Title: Proteome changes in human HEK293 cells after one week at 1% oxygen (rows 1–220 of 1982)

Wild-type HEK293 cells were kept for a week either at 1% oxygen, which limits mitochondrial respiration, or at normal 21% oxygen, and whole-cell proteomes were compared. The study asks whether reduced oxidative phosphorylation triggers a protective programme against ferroptosis, an iron-dependent cell death driven by peroxidation of polyunsaturated membrane lipids.

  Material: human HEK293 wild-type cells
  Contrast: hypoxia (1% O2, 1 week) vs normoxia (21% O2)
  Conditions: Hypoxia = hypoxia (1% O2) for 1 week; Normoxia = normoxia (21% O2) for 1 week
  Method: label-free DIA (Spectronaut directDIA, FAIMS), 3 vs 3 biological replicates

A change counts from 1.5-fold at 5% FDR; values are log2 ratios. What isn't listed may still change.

Of 7891 proteins compared, 919 were higher and 1063 lower in “Hypoxia” than in “Normoxia”.

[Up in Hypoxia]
  Cyclic AMP-dependent transcription factor ATF-3 (ATF3) [P18847] | +2.9, 3/3 agree
  Apoptosis-enhancing nuclease (AEN) [Q8WTP8] | +2.8, 3/3 agree
  CD44 antigen (CD44) [P16070] | +2.8, 3/3 agree
  Calponin-1 (CNN1) [P51911] | +2.7, 3/3 agree
  Sodium channel modifier 1 (SCNM1) [Q9BWG6] | +2.6, 3/3 agree
  Filamin-C (FLNC) [Q14315] | +2.6, 3/3 agree
  Transmembrane protein 40 (TMEM40) [Q8WWA1] | +2.5, 3/3 agree
  Protein FAM83G (FAM83G) [A6ND36] | +2.5, 3/3 agree
  Cellular retinoic acid-binding protein 2 (CRABP2) [P29373] | +2.3, 3/3 agree
  Neurofilament medium polypeptide (NEFM) [P07197] | +2.3, 3/3 agree
  Myoferlin (MYOF) [Q9NZM1] | +2.2, 3/3 agree
  Ferritin light chain (FTL) [P02792] | +2.2, 3/3 agree
  Thrombospondin-1 (THBS1) [P07996] | +2.2, 3/3 agree
  Large neutral amino acids transporter small subunit 1 (SLC7A5) [Q01650] | +2.2, 3/3 agree
  Laminin subunit beta-3 (LAMB3) [Q13751] | +2.2, 3/3 agree
  Integrin beta-3 (ITGB3) [P05106] | +2.2, 3/3 agree
  Dehydrogenase/reductase SDR family member 2, mitochondrial (DHRS2) [Q13268] | +2.2, 3/3 agree
  Store-operated calcium entry-associated regulatory factor (SARAF) [Q96BY9] | +2.1, 3/3 agree
  Tubulin alpha-4A chain (TUBA4A) [P68366] | +2.1, 3/3 agree
  N-acetylglucosaminyl-phosphatidylinositol de-N-acetylase (PIGL) [Q9Y2B2] | +2.1, 3/3 agree
  CDGSH iron-sulfur domain-containing protein 1 (CISD1) [Q9NZ45] | +2.1, 3/3 agree
  Transcriptional enhancer factor TEF-3 (TEAD4) [Q15561] | +2.0, 3/3 agree
  1-acylglycerol-3-phosphate O-acyltransferase ABHD5 (ABHD5) [Q8WTS1] | +2.0, 3/3 agree
  Smoothelin (SMTN) [P53814] | +2.0, 3/3 agree
  Microsomal glutathione S-transferase 1 (MGST1) [P10620] | +2.0, 3/3 agree
  Transmembrane glycoprotein NMB (GPNMB) [Q14956] | +2.0, 3/3 agree
  Protein NDRG1 (NDRG1) [Q92597] | +2.0, 3/3 agree
  Myb/SANT-like DNA-binding domain-containing protein 7 (MSANTD7) [A0A1W2PQ72] | +2.0, 3/3 agree
  Myeloid-associated differentiation marker (MYADM) [Q96S97] | +2.0, 3/3 agree
  Runt-related transcription factor 1 (RUNX1) [Q01196] | +1.9, 3/3 agree
  Phospholipase ABHD3 (ABHD3) [Q8WU67] | +1.9, 3/3 agree
  Transcription factor Jun (JUN) [P05412] | +1.9, 3/3 agree
  Carbamoyl-phosphate synthase [ammonia], mitochondrial (CPS1) [P31327] | +1.9, 3/3 agree
  Amino acid transporter heavy chain SLC3A2 (SLC3A2) [P08195] | +1.9, 3/3 agree
  Centromere protein V-like protein 1 (CENPVL1/CENPVL3/CENPVL2) [A0A0U1RR11] | +1.9, 3/3 agree
  Macrophage-capping protein (CAPG) [P40121] | +1.8, 3/3 agree
  Iron-sulfur cluster co-chaperone protein HscB (HSCB) [Q8IWL3] | +1.8, 3/3 agree
  Ras-related protein Rab-39A (RAB39A) [Q14964] | +1.8, 3/3 agree
  Insulin receptor substrate 2 (IRS2) [Q9Y4H2] | +1.8, 3/3 agree
  Selenoprotein H (SELENOH) [Q8IZQ5] | +1.8, 3/3 agree
  Synaptopodin (SYNPO) [Q8N3V7] | +1.8, 3/3 agree
  4-hydroxyphenylpyruvate dioxygenase-like protein (HPDL) [Q96IR7] | +1.8, 3/3 agree
  Alpha-internexin (INA) [Q16352] | +1.8, 3/3 agree
  Hexokinase-2 (HK2) [P52789] | +1.7, 3/3 agree
  Chymotrypsinogen B (CTRB1/CTRB2) [P17538] | +1.7, 3/3 agree
  Protein sprouty homolog 4 (SPRY4) [Q9C004] | +1.7, 3/3 agree
  Four and a half LIM domains protein 2 (FHL2) [Q14192] | +1.7, 3/3 agree
  Tumor necrosis factor receptor superfamily member 16 (NGFR) [P08138] | +1.7, 3/3 agree
  Acyl-CoA synthetase short-chain family member 3, mitochondrial (ACSS3) [Q9H6R3] | +1.7, 3/3 agree
  Sodium- and chloride-dependent glycine transporter 1 (SLC6A9) [P48067] | +1.7, 3/3 agree
  CCN family member 1 (CCN1) [O00622] | +1.7, 3/3 agree
  Cytoplasmic 60S subunit biogenesis factor ZNF622 (ZNF622) [Q969S3] | +1.7, 3/3 agree
  Uridine phosphorylase 1 (UPP1) [Q16831] | +1.7, 3/3 agree
  Phosphoenolpyruvate carboxykinase [GTP], mitochondrial (PCK2) [Q16822] | +1.6, 3/3 agree
  LIM and cysteine-rich domains protein 1 (LMCD1) [Q9NZU5] | +1.6, 3/3 agree
  Urokinase plasminogen activator surface receptor (PLAUR) [Q03405] | +1.6, 3/3 agree
  CCN family member 2 (CCN2) [P29279] | +1.6, 3/3 agree
  Mitochondrial pyruvate carrier 1 (MPC1) [Q9Y5U8] | +1.6, 3/3 agree
  Neuromodulin (GAP43) [P17677] | +1.6, 3/3 agree
  Metalloproteinase inhibitor 3 (TIMP3) [P35625] | +1.6, 3/3 agree
  Glutathione peroxidase 1 (GPX1) [P07203] | +1.6, 3/3 agree
  Lysophosphatidic acid phosphatase type 6 (ACP6) [Q9NPH0] | +1.6, 3/3 agree
  Acylphosphatase-2 (ACYP2) [P14621] | +1.6, 3/3 agree
  Inositol 1,4,5-trisphosphate receptor-interacting protein (ITPRIP) [Q8IWB1] | +1.6, 3/3 agree
  Midkine (MDK) [P21741] | +1.6, 3/3 agree
  Sororin (CDCA5) [Q96FF9] | +1.5, 3/3 agree
  Protein FAM53C (FAM53C) [Q9NYF3] | +1.5, 3/3 agree
  Cdc42 effector protein 1 (CDC42EP1) [Q00587] | +1.5, 3/3 agree
  Metal transporter CNNM4 (CNNM4) [Q6P4Q7] | +1.5, 3/3 agree
  Nicotinamide/nicotinic acid mononucleotide adenylyltransferase 1 (NMNAT1) [Q9HAN9] | +1.5, 3/3 agree

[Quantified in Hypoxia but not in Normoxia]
  Histidine ammonia-lyase (HAL) [P42357] | 3/3 replicates
  Ladinin-1 (LAD1) [O00515] | 3/3 replicates
  Protein FosB (FOSB) [P53539] | 3/3 replicates
  EMILIN-2 (EMILIN2) [Q9BXX0] | 3/3 replicates
  Transcription factor JunB (JUNB) [P17275] | 3/3 replicates
  Intermediate filament family orphan 2 (IFFO2) [Q5TF58] | 3/3 replicates
  Solute carrier family 25 member 44 (SLC25A44) [Q96H78] | 3/3 replicates
  Plasminogen activator inhibitor 2 (SERPINB2) [P05120] | 3/3 replicates
  Transcription factor MafF (MAFF) [Q9ULX9] | 3/3 replicates

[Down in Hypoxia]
  Protein Wnt-5b (WNT5B) [Q9H1J7] | -3.1, 2/2 agree
  Tetratricopeptide repeat protein 12 (TTC12) [Q9H892] | -2.7, 2/2 agree
  Acyl-CoA 6-desaturase (FADS2) [O95864] | -2.7, 3/3 agree
  Zinc finger protein 711 (ZNF711) [Q9Y462] | -2.6, 3/3 agree
  Insulin receptor substrate 4 (IRS4) [O14654] | -2.6, 3/3 agree
  Protein sidekick-1 (SDK1) [Q7Z5N4] | -2.5, 3/3 agree
  Stearoyl-CoA desaturase (SCD) [O00767] | -2.5, 3/3 agree
  Hydroxymethylglutaryl-CoA synthase, cytoplasmic (HMGCS1) [Q01581] | -2.4, 3/3 agree
  Fatty acyl-CoA reductase 1 (FAR1) [Q8WVX9] | -2.4, 3/3 agree
  Cadherin EGF LAG seven-pass G-type receptor 2 (CELSR2) [Q9HCU4] | -2.3, 3/3 agree
  Protein AF1q (MLLT11) [Q13015] | -2.3, 3/3 agree
  Dachshund homolog 1 (DACH1) [Q9UI36] | -2.3, 3/3 agree
  Laminin subunit alpha-5 (LAMA5) [O15230] | -2.2, 3/3 agree
  Plexin domain-containing protein 2 (PLXDC2) [Q6UX71] | -2.2, 3/3 agree
  Protein dpy-30 homolog (DPY30) [Q9C005] | -2.2, 3/3 agree
  Inactive glycosyltransferase 25 family member 3 (CERCAM) [Q5T4B2] | -2.2, 2/2 agree
  Nidogen-1 (NID1) [P14543] | -2.2, 3/3 agree
  Thymosin beta-10 (TMSB10) [P63313] | -2.1, 3/3 agree
  Ephrin type-A receptor 7 (EPHA7) [Q15375] | -2.1, 3/3 agree
  Serine/threonine-protein phosphatase 6 regulatory ankyrin repeat subunit C (ANKRD52) [Q8NB46] | -2.0, 3/3 agree
  ADP-ribosylation factor-binding protein GGA2 (GGA2) [Q9UJY4] | -2.0, 3/3 agree
  Homeobox protein Hox-A10 (HOXA10) [P31260] | -2.0, 3/3 agree
  Neuronal membrane glycoprotein M6-a (GPM6A) [P51674] | -2.0, 2/2 agree
  Cationic amino acid transporter 2 (SLC7A2) [P52569] | -1.9, 3/3 agree
  Glucoside xylosyltransferase 2 (GXYLT2) [A0PJZ3] | -1.9, 2/2 agree
  E3 ubiquitin-protein ligase RNF181 (RNF181) [Q9P0P0] | -1.9, 3/3 agree
  Dual E2 ubiquitin-conjugating enzyme/E3 ubiquitin-protein ligase BIRC6 (BIRC6) [Q9NR09] | -1.9, 3/3 agree
  Calmodulin-lysine N-methyltransferase (CAMKMT) [Q7Z624] | -1.9, 2/2 agree
  Multiple epidermal growth factor-like domains protein 8 (MEGF8) [Q7Z7M0] | -1.9, 3/3 agree
  Slit homolog 2 protein (SLIT2) [O94813] | -1.9, 3/3 agree
  Laminin subunit alpha-4 (LAMA4) [Q16363] | -1.9, 2/2 agree
  Fanconi anemia group A protein (FANCA) [O15360] | -1.9, 3/3 agree
  Dual specificity protein kinase CLK2 (CLK2) [P49760] | -1.9, 2/2 agree
  Dihydrofolate reductase (DHFR) [P00374] | -1.9, 3/3 agree
  Laminin subunit beta-2 (LAMB2) [P55268] | -1.9, 3/3 agree
  F-box only protein 22 (FBXO22) [Q8NEZ5] | -1.9, 3/3 agree
  AN1-type zinc finger protein 6 (ZFAND6) [Q6FIF0] | -1.9, 3/3 agree
  Receptor-type tyrosine-protein phosphatase S (PTPRS) [Q13332] | -1.8, 3/3 agree
  3-hydroxy-3-methylglutaryl-coenzyme A reductase (HMGCR) [P04035] | -1.8, 3/3 agree
  Cell division cycle-associated 7-like protein (CDCA7L) [Q96GN5] | -1.8, 3/3 agree
  Phosphatidylinositol 3-kinase regulatory subunit beta (PIK3R2) [O00459] | -1.8, 3/3 agree
  Zinc finger protein 703 (ZNF703) [Q9H7S9] | -1.8, 3/3 agree
  RING finger and CHY zinc finger domain-containing protein 1 (RCHY1) [Q96PM5] | -1.8, 2/2 agree
  CD99 antigen (CD99) [P14209] | -1.8, 3/3 agree
  Tyrosine-protein kinase receptor TYRO3 (TYRO3) [Q06418] | -1.8, 2/2 agree
  Glypican-3 (GPC3) [P51654] | -1.8, 3/3 agree
  Neuropilin-1 (NRP1) [O14786] | -1.7, 3/3 agree
  Fasciculation and elongation protein zeta-2 (FEZ2) [Q9UHY8] | -1.7, 3/3 agree
  Ephrin-A5 (EFNA5) [P52803] | -1.7, 3/3 agree
  Integrin beta-5 (ITGB5) [P18084] | -1.7, 3/3 agree
  E3 ubiquitin-protein ligase ZNRF1 (ZNRF1) [Q8ND25] | -1.7, 2/2 agree
  Kelch-like protein 13 (KLHL13) [Q9P2N7] | -1.7, 2/2 agree
  Carbonic anhydrase 5B, mitochondrial (CA5B) [Q9Y2D0] | -1.7, 2/2 agree
  Protein tweety homolog 3 (TTYH3) [Q9C0H2] | -1.7, 3/3 agree
  Agrin (AGRN) [O00468] | -1.7, 3/3 agree
  Palmitoyltransferase ZDHHC13 (ZDHHC13) [Q8IUH4] | -1.7, 3/3 agree
  PWWP domain-containing DNA repair factor 3A (PWWP3A) [Q2TAK8] | -1.7, 2/2 agree
  TP53-regulated inhibitor of apoptosis 1 (TRIAP1) [O43715] | -1.7, 3/3 agree
  Integrin alpha-6 (ITGA6) [P23229] | -1.7, 3/3 agree
  Neuronal cell adhesion molecule (NRCAM) [Q92823] | -1.7, 3/3 agree
  E3 ubiquitin-protein ligase RNF14 (RNF14) [Q9UBS8] | -1.7, 3/3 agree
  AN1-type zinc finger protein 3 (ZFAND3) [Q9H8U3] | -1.7, 3/3 agree
  Zinc finger protein 580 (ZNF580) [Q9UK33] | -1.7, 2/2 agree
  Breast cancer type 2 susceptibility protein (BRCA2) [P51587] | -1.6, 2/2 agree
  E3 ubiquitin-protein ligase UBR3 (UBR3) [Q6ZT12] | -1.6, 2/2 agree
  Hepatocyte growth factor activator serine protease (HGFAC) [Q04756] | -1.6, 3/3 agree
  Programmed cell death protein 4 (PDCD4) [Q53EL6] | -1.6, 3/3 agree
  Kelch-like protein 15 (KLHL15) [Q96M94] | -1.6, 3/3 agree
  IgG receptor FcRn large subunit p51 (FCGRT) [P55899] | -1.6, 3/3 agree
  Ephrin type-A receptor 5 (EPHA5) [P54756] | -1.6, 3/3 agree

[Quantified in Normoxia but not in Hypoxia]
  Pikachurin (EGFLAM) [Q63HQ2] | 3/3 replicates
  Fibroblast growth factor receptor 2 (FGFR2) [P21802] | 3/3 replicates
  MANSC domain-containing protein 1 (MANSC1) [Q9H8J5] | 3/3 replicates
  Protein NYNRIN (NYNRIN) [Q9P2P1] | 3/3 replicates
  Low-density lipoprotein receptor (LDLR) [P01130] | 3/3 replicates
  FRAS1-related extracellular matrix protein 2 (FREM2) [Q5SZK8] | 3/3 replicates
  Syntaxin-binding protein 4 (STXBP4) [Q6ZWJ1] | 3/3 replicates
  M-phase inducer phosphatase 3 (CDC25C) [P30307] | 3/3 replicates
  Transmembrane protein 135 (TMEM135) [Q86UB9] | 3/3 replicates
  Acid-sensing ion channel 1 (ASIC1) [P78348] | 3/3 replicates
  LIX1-like protein (LIX1L) [Q8IVB5] | 3/3 replicates
  Growth arrest-specific protein 1 (GAS1) [P54826] | 3/3 replicates
  Diphthine--ammonia ligase (DPH6) [Q7L8W6] | 3/3 replicates
  Protein fantom (RPGRIP1L) [Q68CZ1] | 3/3 replicates
  DENN domain-containing protein 1B (DENND1B) [Q6P3S1] | 3/3 replicates
  NF-kappa-B inhibitor alpha (NFKBIA) [P25963] | 3/3 replicates
  Glutamate receptor ionotropic, delta-1 (GRID1) [Q9ULK0] | 3/3 replicates
  Integrin alpha-8 (ITGA8) [P53708] | 3/3 replicates
  Transmembrane protein 132E (TMEM132E) [Q6IEE7] | 3/3 replicates
  Oxysterol-binding protein-related protein 5 (OSBPL5) [Q9H0X9] | 3/3 replicates
  Collagen alpha-1(II) chain (COL2A1) [P02458] | 3/3 replicates
  Xylosyl- and glucuronyltransferase LARGE1 (LARGE1) [O95461] | 3/3 replicates
  Zinc finger protein 536 (ZNF536) [O15090] | 3/3 replicates
  Tyrosine-protein kinase Mer (MERTK) [Q12866] | 3/3 replicates
  Adrenocortical dysplasia protein homolog (ACD) [Q96AP0] | 3/3 replicates
  Tectonin beta-propeller repeat-containing protein 2 (TECPR2) [O15040] | 3/3 replicates
  Cell division cycle-associated protein 7 (CDCA7) [Q9BWT1] | 3/3 replicates
  Zinc finger and BTB domain-containing protein 34 (ZBTB34) [Q8NCN2] | 3/3 replicates
  Glutathione S-transferase A4 (GSTA4) [O15217] | 3/3 replicates
  LON peptidase N-terminal domain and RING finger protein 2 (LONRF2) [Q1L5Z9] | 3/3 replicates
  N-lysine methyltransferase SMYD2 (SMYD2) [Q9NRG4] | 3/3 replicates
  Deoxyribonuclease TATDN3 (TATDN3) [Q17R31] | 3/3 replicates
  Ribosomal biogenesis factor (RBIS) [Q8N0T1] | 3/3 replicates
  Phenazine biosynthesis-like domain-containing protein (PBLD) [P30039] | 3/3 replicates
  Lysophosphatidic acid receptor 1 (LPAR1) [Q92633] | 3/3 replicates
  Semaphorin-3C (SEMA3C) [Q99985] | 3/3 replicates
  F-BAR and double SH3 domains protein 2 (FCHSD2) [O94868] | 3/3 replicates
  Semaphorin-6A (SEMA6A) [Q9H2E6] | 3/3 replicates
  Influenza virus NS1A-binding protein (IVNS1ABP) [Q9Y6Y0] | 3/3 replicates
  Large neutral amino acids transporter small subunit 4 (SLC43A2) [Q8N370] | 3/3 replicates
  Netrin receptor UNC5C (UNC5C) [O95185] | 3/3 replicates
  Pantothenate kinase 3 (PANK3) [Q9H999] | 3/3 replicates
  Trafficking protein particle complex subunit 6A (TRAPPC6A) [O75865] | 3/3 replicates
  WD and tetratricopeptide repeats protein 1 (WDTC1) [Q8N5D0] | 3/3 replicates
  E3 ubiquitin-protein ligase TRIM13 (TRIM13) [O60858] | 3/3 replicates
  Lambda-crystallin homolog (CRYL1) [Q9Y2S2] | 3/3 replicates
  Low-density lipoprotein receptor-related protein 11 (LRP11) [Q86VZ4] | 3/3 replicates
  Protein bicaudal D homolog 1 (BICD1) [Q96G01] | 3/3 replicates
  Contactin-4 (CNTN4) [Q8IWV2] | 3/3 replicates
  Glycosyltransferase 8 domain-containing protein 2 (GLT8D2) [Q9H1C3] | 3/3 replicates
  Rho guanine nucleotide exchange factor 39 (ARHGEF39) [Q8N4T4] | 3/3 replicates
  EMILIN-3 (EMILIN3) [Q9NT22] | 3/3 replicates
  Protein Wnt-5a (WNT5A) [P41221] | 3/3 replicates
  Protein Churchill (CHURC1) [Q8WUH1] | 3/3 replicates
  Homocysteine-responsive endoplasmic reticulum-resident ubiquitin-like domain member 2 protein (HERPUD2) [Q9BSE4] | 3/3 replicates
  Mediator of RNA polymerase II transcription subunit 10 (MED10) [Q9BTT4] | 3/3 replicates
  B-cell lymphoma/leukemia 11B (BCL11B) [Q9C0K0] | 3/3 replicates
  Zinc finger E-box-binding homeobox 2 (ZEB2) [O60315] | 3/3 replicates
  Fanconi anemia group E protein (FANCE) [Q9HB96] | 3/3 replicates
  Testis development-related protein (TDRP) [Q86YL5] | 3/3 replicates
  Thioredoxin domain-containing protein 11 (TXNDC11) [Q6PKC3] | 3/3 replicates
  CD302 antigen (CD302) [Q8IX05] | 3/3 replicates
  Protein WWC3 (WWC3) [Q9ULE0] | 3/3 replicates
  Latent-transforming growth factor beta-binding protein 1 (LTBP1) [Q14766] | 3/3 replicates
  Synaptosomal-associated protein 25 (SNAP25) [P60880] | 3/3 replicates
  Sestrin-3 (SESN3) [P58005] | 3/3 replicates
  Low-density lipoprotein receptor-related protein 2 (LRP2) [P98164] | 3/3 replicates
  Peroxiredoxin-like 2C (PRXL2C) [Q7RTV5] | 3/3 replicates
  Centrosomal protein of 83 kDa (CEP83) [Q9Y592] | 3/3 replicates
  Histone-lysine N-methyltransferase MECOM (MECOM) [Q03112] | 3/3 replicates
  Histone-lysine N-methyltransferase EZH1 (EZH1) [Q92800] | 3/3 replicates

The fatty acid desaturases SCD and FADS2 fall roughly 5.5- to 6.4-fold, alongside lower HMGCS1, while LDLR was detected only at normal oxygen, pointing to reduced lipid desaturation and sterol synthesis; the ferroptosis suppressor AIFM2 (FSP1) rises about 2-fold. The hypoxia-responsive NDRG1 and the stress-induced transcription factors ATF3, JUNB, FOSB and MAFF increase. Some changes, such as lower mitotic proteins, may reflect altered proliferation rather than oxygen sensing directly.